== Prps1l3, Ribose-phosphate pyrophosphokinase 1, Rattus norvegicus ==

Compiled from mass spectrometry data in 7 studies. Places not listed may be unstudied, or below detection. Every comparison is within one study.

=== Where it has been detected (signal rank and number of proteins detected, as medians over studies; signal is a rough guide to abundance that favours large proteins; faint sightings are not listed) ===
INS-1E cells; no. 300 of 10000 (1 study)
blood; no. 190 of 1400 (1 study)
bone marrow mesenchymal stromal cells; no. 2100 of 7300 (1 study)
heart; no. 1800 of 5400 (2 studies, 1000 to 2500)

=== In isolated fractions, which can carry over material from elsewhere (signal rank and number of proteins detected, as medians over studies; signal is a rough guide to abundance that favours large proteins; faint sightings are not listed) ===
INS-1E cells, cytoplasm; no. 80 of 6800 (1 study)
INS-1E cells, nucleus; no. 1200 of 9300 (1 study)
INS-1E cells, membranes; no. 1400 of 9300 (1 study)

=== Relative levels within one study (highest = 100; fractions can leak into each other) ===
fractions of INS-1E cells: cytoplasm 100, whole 24, nucleus 7, membranes 4

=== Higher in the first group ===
liver microsomal fraction of adult male Wistar rats; morphine (10 mg/kg daily, 10 days) vs saline control: 2.2x (n=3)

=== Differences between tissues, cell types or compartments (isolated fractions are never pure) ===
femoral bone tissue of rats; defect callus with scaffold vs contralateral bone, diabetic rats, 21 days: 1.7x lower (n=4)
Rattus norvegicus INS-1E cells; cytoplasm vs total lysate: 3x higher (n=3)
Rattus norvegicus INS-1E cells; membrane fraction vs total lysate: 7.2x lower (n=3)
Rattus norvegicus INS-1E cells; nucleus vs total lysate: 3.5x lower (n=3)